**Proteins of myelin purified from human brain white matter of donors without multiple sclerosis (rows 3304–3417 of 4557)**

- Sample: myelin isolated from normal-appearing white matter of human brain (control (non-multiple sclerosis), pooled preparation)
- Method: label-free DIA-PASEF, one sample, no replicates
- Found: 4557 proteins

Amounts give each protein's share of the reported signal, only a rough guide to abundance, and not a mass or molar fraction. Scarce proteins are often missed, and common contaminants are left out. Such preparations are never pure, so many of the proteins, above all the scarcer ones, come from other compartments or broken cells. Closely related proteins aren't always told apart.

TPD52L2 (Tumor protein D54): 35 ppm; CCDC43 (Coiled-coil domain-containing protein 43): 35 ppm; VIPAS39 (Spermatogenesis-defective protein 39 homolog): 35 ppm, usual location: cytoplasm and cytoplasmic vesicle; PITPNC1 (Cytoplasmic phosphatidylinositol transfer protein 1): 35 ppm, usual location: cytoplasm; H6PD (GDH/6PGL endoplasmic bifunctional protein): 35 ppm, usual location: endoplasmic reticulum; PDCD5 (Programmed cell death protein 5): 35 ppm; CEP170B (Centrosomal protein of 170 kDa protein B): 35 ppm, usual location: cytoplasm and cytoskeleton; ARHGAP17 (Rho GTPase-activating protein 17): 35 ppm, usual location: membrane and cytoplasm; EGFR (Epidermal growth factor receptor): 34 ppm, usual location: cell membrane and endoplasmic reticulum; ABCA3 (Phospholipid-transporting ATPase ABCA3): 34 ppm, usual location: endosome and multivesicular body membrane; C2orf69 (Mitochondrial protein C2orf69): 34 ppm, usual location: mitochondrion; ADORA1 (Adenosine receptor A1): 34 ppm, usual location: cell membrane; SCFD2 (Sec1 family domain-containing protein 2): 34 ppm; TNKS (Poly [ADP-ribose] polymerase tankyrase-1): 34 ppm, usual location: cytoplasm and Golgi; SERPINA3 (Alpha-1-antichymotrypsin): 34 ppm, usual location: secreted; CHMP4A (Charged multivesicular body protein 4a): 34 ppm, usual location: cytoplasmic vesicle membrane and late endosome membrane; VPS37C (Vacuolar protein sorting-associated protein 37C): 34 ppm, usual location: late endosome membrane; ABHD14B (Putative protein-lysine deacylase ABHD14B): 34 ppm, usual location: cytoplasm and nucleus; PMPCB (Mitochondrial-processing peptidase subunit beta): 34 ppm, usual location: mitochondrion; EIF3E (Eukaryotic translation initiation factor 3 subunit E): 34 ppm, usual location: cytoplasm and nucleus; ANTXR1 (Anthrax toxin receptor 1): 34 ppm, usual location: cell membrane and cell projection; HP (Haptoglobin): 34 ppm, usual location: secreted; TXNRD1 (Thioredoxin reductase 1, cytoplasmic): 34 ppm, usual location: cytoplasm and nucleus; MAPK8IP1 (C-Jun-amino-terminal kinase-interacting protein 1): 34 ppm, usual location: cytoplasm and perinuclear region; DAP3 (Small ribosomal subunit protein mS29): 34 ppm, usual location: mitochondrion.
SPCS2 (Signal peptidase complex subunit 2): 34 ppm, usual location: endoplasmic reticulum; TNPO2 (Transportin-2): 34 ppm, usual location: cytoplasm and nucleus; VPS53 (Vacuolar protein sorting-associated protein 53 homolog): 34 ppm, usual location: Golgi and endosome membrane; CCDC51 (Mitochondrial potassium channel): 34 ppm, usual location: mitochondrion; CNTFR (Ciliary neurotrophic factor receptor subunit alpha): 34 ppm, usual location: cell membrane; FGG (Fibrinogen gamma chain): 34 ppm, usual location: secreted; MRPL11 (Large ribosomal subunit protein uL11m): 34 ppm, usual location: mitochondrion; TMBIM6 (Bax inhibitor 1): 34 ppm, usual location: endoplasmic reticulum; HP1BP3 (Heterochromatin protein 1-binding protein 3): 34 ppm, usual location: nucleus and chromosome; NUP133 (Nuclear pore complex protein Nup133): 34 ppm, usual location: nucleus and nuclear pore complex; PTPRN2 (Receptor-type tyrosine-protein phosphatase N2): 34 ppm, usual location: cytoplasmic vesicle and secretory vesicle membrane; RALBP1 (RalA-binding protein 1): 34 ppm, usual location: cell membrane and cytoplasm; CSNK1G3 (Casein kinase I isoform gamma-3): 34 ppm, usual location: cytoplasm; PRKACA (cAMP-dependent protein kinase catalytic subunit alpha): 34 ppm, usual location: cytoplasm and cell membrane; BPNT2 (Golgi-resident adenosine 3',5'-bisphosphate 3'-phosphatase): 34 ppm, usual location: Golgi; USP11 (Ubiquitin carboxyl-terminal hydrolase 11): 34 ppm, usual location: nucleus and cytoplasm; MFSD6 (Major facilitator superfamily domain-containing protein 6): 34 ppm, usual location: membrane; CST3 (Cystatin-C): 34 ppm, usual location: secreted; MRPL1 (Large ribosomal subunit protein uL1m): 34 ppm, usual location: mitochondrion; ULK3 (Serine/threonine-protein kinase ULK3): 34 ppm, usual location: cytoplasm; BOLA2 (BolA-like protein 2): 34 ppm, usual location: cytoplasm and nucleus; ZG16B (Pancreatic adenocarcinoma up-regulated factor): 34 ppm, usual location: secreted and cytoplasm; VPS36 (Vacuolar protein-sorting-associated protein 36): 34 ppm, usual location: cytoplasm and endosome; SLC17A6 (Vesicular glutamate transporter 2): 34 ppm, usual location: cytoplasmic vesicle and secretory vesicle; WDR13 (WD repeat-containing protein 13): 34 ppm, usual location: nucleus.
COG7 (Conserved oligomeric Golgi complex subunit 7): 34 ppm, usual location: Golgi; NT5C (5'(3')-deoxyribonucleotidase, cytosolic type): 34 ppm, usual location: cytoplasm; EIF4E2 (Eukaryotic translation initiation factor 4E type 2): 34 ppm, usual location: cytoplasm and p-body; CYP46A1 (Cholesterol 24-hydroxylase): 34 ppm, usual location: endoplasmic reticulum and microsome membrane; MAT2B (Methionine adenosyltransferase 2 subunit beta): 34 ppm; EXOSC5 (Exosome complex component RRP46): 34 ppm, usual location: nucleus and nucleolus; PALD1 (Paladin): 34 ppm, usual location: cytoplasm and cytosol; PPP2R5A (Serine/threonine-protein phosphatase 2A 56 kDa regulatory subunit alpha isoform): 34 ppm, usual location: cytoplasm and nucleus; RPS6KB1 (Ribosomal protein S6 kinase beta-1): 34 ppm, usual location: synapse and synaptosome; GGCT (Gamma-glutamylcyclotransferase): 34 ppm; DNAJC30 (DnaJ homolog subfamily C member 30, mitochondrial): 34 ppm, usual location: mitochondrion; YRDC (Threonylcarbamoyl-AMP synthase): 34 ppm, usual location: cytoplasm and mitochondrion; CSNK1A1 (Casein kinase I isoform alpha): 34 ppm, usual location: cytoplasm and cytoskeleton; TJAP1 (Tight junction-associated protein 1): 34 ppm, usual location: Golgi and cell junction; LYPLAL1 (Lysophospholipase-like protein 1): 34 ppm, usual location: cytoplasm and cytosol; ARPP19 (cAMP-regulated phosphoprotein 19): 34 ppm, usual location: cytoplasm; ACADS (Short-chain specific acyl-CoA dehydrogenase, mitochondrial): 33 ppm, usual location: mitochondrion; THOC3 (THO complex subunit 3): 33 ppm, usual location: nucleus; VPS35L (VPS35 endosomal protein-sorting factor-like): 33 ppm, usual location: membrane and endosome; ALOX5 (Polyunsaturated fatty acid 5-lipoxygenase): 33 ppm, usual location: cytoplasm and nucleus; SNX15 (Sorting nexin-15): 33 ppm, usual location: cytoplasm and membrane; ADK (Adenosine kinase): 33 ppm, usual location: nucleus and cytoplasm; RBM8A (RNA-binding protein 8A): 33 ppm, usual location: nucleus and cytoplasm; CTSB (Cathepsin B): 33 ppm, usual location: lysosome and melanosome; MARK4 (MAP/microtubule affinity-regulating kinase 4): 33 ppm, usual location: cytoplasm and cytoskeleton.
ANKS1A (Ankyrin repeat and SAM domain-containing protein 1A): 33 ppm, usual location: cytoplasm and cell projection; AGFG2 (Arf-GAP domain and FG repeat-containing protein 2): 33 ppm; MRE11 (Double-strand break repair protein MRE11): 33 ppm, usual location: nucleus and chromosome; HS1BP3 (HCLS1-binding protein 3): 33 ppm; FABP7 (Fatty acid-binding protein, brain): 33 ppm, usual location: cytoplasm; AAMP (Angio-associated migratory cell protein): 33 ppm, usual location: cell membrane and cytoplasm; RMND5A (E3 ubiquitin-protein transferase RMND5A): 33 ppm, usual location: nucleus and nucleoplasm; ALG9 (Alpha-1,2-mannosyltransferase ALG9): 33 ppm, usual location: endoplasmic reticulum; ACOT2 (Acyl-coenzyme A thioesterase 2, mitochondrial): 33 ppm, usual location: mitochondrion; HERC4 (Probable E3 ubiquitin-protein ligase HERC4): 33 ppm, usual location: cytoplasm and cytosol; SGPL1 (Sphingosine-1-phosphate lyase 1): 33 ppm, usual location: endoplasmic reticulum; TOP2B (DNA topoisomerase 2-beta): 33 ppm, usual location: nucleus and nucleolus; MEAK7 (MTOR-associated protein MEAK7): 33 ppm, usual location: membrane and cytoplasm; MACROH2A1 (Core histone macro-H2A.1): 33 ppm, usual location: nucleus and chromosome; TXLNA (Alpha-taxilin): 33 ppm; ACAP3 (Arf-GAP with coiled-coil, ANK repeat and PH domain-containing protein 3): 33 ppm; NKIRAS2 (NF-kappa-B inhibitor-interacting Ras-like protein 2): 33 ppm, usual location: cytoplasm; HDAC6 (Protein deacetylase HDAC6): 33 ppm, usual location: cytoplasm and cytoskeleton; SUB1 (Activated RNA polymerase II transcriptional coactivator p15): 33 ppm, usual location: nucleus; CLPB (Mitochondrial disaggregase): 33 ppm, usual location: mitochondrion; FAM114A2 (Protein FAM114A2): 33 ppm; ELMO2 (Engulfment and cell motility protein 2): 33 ppm, usual location: cytoplasm and cytosol; TBC1D23 (TBC1 domain family member 23): 33 ppm, usual location: Golgi and cytoplasmic vesicle; NEO1 (Neogenin): 33 ppm, usual location: cell membrane; UBE2O ((E3-independent) E2 ubiquitin-conjugating enzyme): 33 ppm, usual location: cytoplasm and nucleus.
STK11 (Serine/threonine-protein kinase STK11): 33 ppm, usual location: nucleus and cytoplasm; CBR4 (3-oxoacyl-[acyl-carrier-protein] reductase): 33 ppm, usual location: mitochondrion; SQOR (Sulfide:quinone oxidoreductase, mitochondrial): 33 ppm, usual location: mitochondrion; NUMBL (Numb-like protein): 33 ppm, usual location: cytoplasm; PIR (Pirin): 33 ppm, usual location: nucleus and cytoplasm; SDF2L1 (Stromal cell-derived factor 2-like protein 1): 33 ppm, usual location: endoplasmic reticulum; TIMM9 (Mitochondrial import inner membrane translocase subunit Tim9): 33 ppm, usual location: mitochondrion; ISCU (Iron-sulfur cluster assembly enzyme ISCU): 33 ppm, usual location: mitochondrion and cytoplasm; ASPH (Aspartyl/asparaginyl beta-hydroxylase): 33 ppm, usual location: endoplasmic reticulum and sarcoplasmic reticulum membrane; SPRED1 (Sprouty-related, EVH1 domain-containing protein 1): 33 ppm, usual location: cell membrane and membrane; PRPF8 (Pre-mRNA-processing-splicing factor 8): 33 ppm, usual location: nucleus; PTPRJ (Receptor-type tyrosine-protein phosphatase eta): 33 ppm, usual location: cell membrane and cell projection; DGKA (Diacylglycerol kinase alpha): 32 ppm, usual location: cytoplasm and cytosol; SPATA2 (Spermatogenesis-associated protein 2): 32 ppm, usual location: cytoplasm and nucleus.